== pafah1b1a, Lissencephaly-1 homolog A, Danio rerio ==

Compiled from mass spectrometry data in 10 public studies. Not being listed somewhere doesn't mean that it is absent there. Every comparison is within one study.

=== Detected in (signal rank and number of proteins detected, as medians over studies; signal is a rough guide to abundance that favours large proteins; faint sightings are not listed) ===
retina [no. 190 of 1300 (1 study)]
larval trunk [no. 940 of 5700 (1 study)]
ventricle [no. 1100 of 5000 (1 study)]
atrium [no. 1300 of 5300 (1 study)]
larva [no. 1400 of 6000 (1 study)]
brain [no. 550 of 800 (1 study)]
embryo [no. 1700 of 5700 (2 studies, 590 to 2800)]
sperm [no. 1800 of 4700 (1 study)]
endothelial cells [no. 1300 of 2000 (1 study)]
PAC2 cells [no. 3100 of 6400 (1 study)]

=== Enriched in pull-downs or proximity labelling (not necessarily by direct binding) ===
AHA-labeled (4 mM, 48 h) vs unlabeled control [BONCAT (DBCO-agarose click) pull-downs from whole zebrafish larvae]: 4× (n=3)